EG:8D8.4 (EG:8D8.4 protein) in Drosophila melanogaster

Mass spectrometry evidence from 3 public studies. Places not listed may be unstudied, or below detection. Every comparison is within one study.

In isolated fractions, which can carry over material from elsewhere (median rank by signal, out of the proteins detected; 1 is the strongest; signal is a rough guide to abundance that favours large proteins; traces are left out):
L2-4 cells, final pellet  rank 390 of 3300 (1 study)
Kc167 cells, nucleus  rank 770 of 3600 (1 study)
embryo, nucleus  rank 1100 of 3600 (1 study)